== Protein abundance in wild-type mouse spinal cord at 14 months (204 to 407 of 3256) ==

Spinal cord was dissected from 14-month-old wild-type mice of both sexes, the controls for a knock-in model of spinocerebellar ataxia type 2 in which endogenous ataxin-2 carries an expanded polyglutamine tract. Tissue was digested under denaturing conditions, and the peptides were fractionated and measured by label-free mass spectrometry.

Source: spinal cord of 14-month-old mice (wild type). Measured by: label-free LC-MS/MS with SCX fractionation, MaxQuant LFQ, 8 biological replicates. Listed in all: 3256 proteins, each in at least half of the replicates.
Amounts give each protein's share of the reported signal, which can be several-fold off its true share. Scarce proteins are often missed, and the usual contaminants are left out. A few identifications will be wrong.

Dstn: 0.084%; Syp: 0.083%; Hint1: 0.083%; Ola1: 0.083%; Ndufa9: 0.083%; Rpl12: 0.083%; Cntn1: 0.082%; Rtn4: 0.082%; Enpp6: 0.082%; Pea15: 0.081%; Ppp2r1a: 0.081%; Canx: 0.081%; Map1lc3b: 0.081%; Hdhd2: 0.08%; Plec: 0.08%; Tpm3: 0.08%; Bcas1: 0.079%; Nit2: 0.079%.
Napb: 0.078%; Rhog: 0.078%; S100b: 0.078%, detected in 6 of 8; Uqcrb: 0.078%; Fabp1: 0.077%, detected in 4 of 8; Pygb: 0.077%; Ahnak2: 0.076%; Hspa9: 0.076%; Tpm1: 0.076%; Fabp5: 0.075%; Lgals1: 0.075%; Dlst: 0.075%; Mif: 0.075%; Ndufb4: 0.074%; Vat1: 0.074%; Col1a1: 0.074%; Cox6c: 0.074%; Tufm: 0.074%.
Pfn1: 0.074%; Dpysl3: 0.072%; Amph: 0.072%; Eef1g: 0.072%; Ogdh: 0.071%; Padi2: 0.071%; Gltp: 0.071%; Kpnb1: 0.071%; Pdha1: 0.071%; Atp5pb: 0.071%; Ahcyl1: 0.07%; Apoa1: 0.07%; Vapb: 0.069%; Ndufb10: 0.069%; Atp5pf: 0.069%; Tuba1a/Tuba3a: 0.069%; Tceal3: 0.068%; Taldo1: 0.068%.
Uqcrq: 0.068%; Septin8: 0.068%; Idh3b: 0.068%; Ndufs1: 0.067%; Atp6v1e1: 0.067%; Sod2: 0.066%; Slc25a12: 0.066%; Snca: 0.066%; Ran: 0.065%; Ap2m1: 0.065%; Usp5: 0.065%; Slc3a2: 0.065%; Impa1: 0.065%; Gpd1: 0.064%; Atp2a2: 0.064%; Gpd2: 0.064%; Rac1: 0.064%; Hadha: 0.064%.
Cisd1: 0.064%; Ensa: 0.063%; Epb41l2: 0.062%; Glo1: 0.062%; Cand1: 0.062%; Hspa4l: 0.062%; Septin11: 0.062%; Park7: 0.061%; Cnpy2: 0.061%, detected in 6 of 8; Ndufv1: 0.061%; Anxa6: 0.06%; Calr: 0.06%; Syn2: 0.06%; Tf: 0.06%; Ndufab1: 0.06%; Pygm: 0.06%; Etfa: 0.06%; Pcmt1: 0.059%.
Slc12a2: 0.059%; Cct2: 0.059%; Esd: 0.059%; Myl6: 0.059%; Map4: 0.059%; Acot7: 0.059%; Hspa4: 0.059%; Immt: 0.059%; Gsta4: 0.059%; Crmp1: 0.058%; Cbr1: 0.057%; Stmn1: 0.057%; Ndufa10: 0.057%; Txn: 0.057%; Ube2v1: 0.057%; Pitpna: 0.057%; Skp1: 0.056%; S100a6: 0.056%, detected in 7 of 8.
Cend1: 0.056%; Arf3/Arf1: 0.056%; Rtn3: 0.056%; Fasn: 0.056%; Vcan: 0.055%; Gja1: 0.055%; Pzp: 0.055%; Psat1: 0.055%; Aldh5a1: 0.055%; Ehd3: 0.054%; Prdx3: 0.054%; Aldh2: 0.054%; Pacsin1: 0.054%; Tnr: 0.054%; Dctn2: 0.054%; Ldha: 0.054%; Ogdhl: 0.053%; Cct6a: 0.053%.
Eef1d: 0.053%; Kgd4: 0.053%; Pgm1: 0.053%; Rab14: 0.053%; Idh3g: 0.052%; Rala: 0.052%; Gatd3: 0.052%; Atp6v1c1: 0.052%; Septin2: 0.052%; Ndufa8: 0.052%; Cd81: 0.051%; Dbn1: 0.051%; Macf1: 0.051%; Rap1gds1: 0.051%; Eif4h: 0.051%; Gnb2: 0.051%; Prx: 0.05%, detected in 7 of 8; Akr1b10: 0.05%.
Prph: 0.05%; Rab2a: 0.05%; Vamp1: 0.05%; Tpt1: 0.05%; Eef2: 0.049%; Ap2b1: 0.049%; Sv2a: 0.049%; Serpinb1a: 0.048%; Hspa5: 0.048%; Acly: 0.048%; Atp6v1h: 0.048%; Pdxk: 0.048%; Rtn1: 0.048%; Adh5: 0.048%; Fis1: 0.048%; Cox7a2: 0.048%; Hagh: 0.048%; Hnrnpa3: 0.048%.
Trio: 0.047%; Ctnna3: 0.047%; Mapre3: 0.047%; Actr1a: 0.047%; Pc: 0.047%; Gnas: 0.047%; Hibadh: 0.047%; Clta: 0.046%; Psma5: 0.046%; Synj1: 0.046%; Efhd2: 0.046%; Svip: 0.046%; Serpina1b: 0.046%; Ahi1: 0.046%; Rab7a: 0.046%; Cryab: 0.046%; Hapln2: 0.046%; Akr1a1: 0.045%.
Ndufs8: 0.045%; Aldh1a1: 0.045%; Napa: 0.045%; Dnm2: 0.044%; Ndufv2: 0.044%; Ak1: 0.044%; Ndufa3: 0.044%; Hsph1: 0.044%; Apoa2: 0.044%; Wdr1: 0.044%; Ptpa: 0.044%; Ctsd: 0.044%; Gdi2: 0.044%; Eef1b: 0.044%; Auh: 0.044%; Hnrnpa2b1: 0.044%; Cap1: 0.043%; Slc4a4: 0.043%.
Rph3a: 0.043%; Sdhb: 0.043%; Cndp2: 0.043%; Lgi3: 0.043%; Rpl4: 0.043%; Akr1b1: 0.043%.